# ANP32B – Acidic leucine-rich nuclear phosphoprotein 32 family member, Sus scrofa

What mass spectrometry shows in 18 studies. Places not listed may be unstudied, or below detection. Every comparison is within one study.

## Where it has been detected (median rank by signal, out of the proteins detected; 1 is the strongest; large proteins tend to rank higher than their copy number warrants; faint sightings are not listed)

* distal colon — rank 230 of 3200 (1 study)
* fermented sausage (Sus scrofa with Lactococcus lactis) — rank 240 of 1900 (1 study)
* peripheral blood mononuclear cells — rank 310 of 2800 (1 study)
* jejunum (Sus scrofa domesticus with Porcine epidemic diarrhea virus) — rank 210 of 1300 (1 study)
* jejunum — rank 280 of 1300 (1 study)
* airway leukocytes — rank 410 of 2400 (1 study)
* pituitary gland — rank 690 of 6400 (1 study)
* pancreas — rank 730 of 6000 (1 study)
* stomach fundus — rank 520 of 2400 (1 study)
* lung — rank 700 of 4200 (2 studies, 630 to 780)
* longissimus dorsi muscle — rank 870 of 5100 (1 study)
* cecum — rank 790 of 3500 (1 study)
* proximal colon — rank 860 of 3500 (1 study)
* stomach pylorus — rank 850 of 3000 (1 study)
* ileum — rank 920 of 3300 (1 study)
* heart left ventricle — rank 980 of 3500 (1 study)
* lung upper lobe — rank 900 of 2900 (1 study)
* granulosa cells — rank 1100 of 3700 (2 studies, 630 to 1500)
* lung lower lobe — rank 1000 of 3200 (1 study)
* right atrium — rank 1300 of 5200 (1 study)
* duodenum — rank 1000 of 3500 (1 study)
* jejunum — rank 1100 of 3500 (1 study)
* left atrium — rank 1400 of 5200 (1 study)
* anterior pituitary cells — rank 1600 of 6400 (1 study)
* right ventricle — rank 1500 of 5000 (1 study)
* skeletal muscle — rank 1400 of 3000 (1 study)
* left ventricle — rank 1800 of 5000 (1 study)
* cerebral cortex — rank 2400 of 4600 (1 study)
* caudate nucleus — rank 2600 of 5100 (1 study)

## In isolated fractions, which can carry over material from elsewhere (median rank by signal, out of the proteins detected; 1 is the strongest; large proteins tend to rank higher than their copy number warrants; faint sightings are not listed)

* small intestine, extracellular matrix — rank 78 of 700 (1 study)

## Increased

* Duchenne muscular dystrophy model (DMD exon 52 deletion) vs wild type [skeletal muscle (tibialis cranialis) of 3.5-month-old pigs]: 1.6-fold (n=3)

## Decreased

* 6 months vs 0 months old, large-body Lijiang pigs [longissimus dorsi muscle of large-body Lijiang pigs]: 2.8-fold (n=3)
* 6 months vs 0 months old, small-body Lijiang pigs [longissimus dorsi muscle of small-body Lijiang pigs]: 2.3-fold (n=3)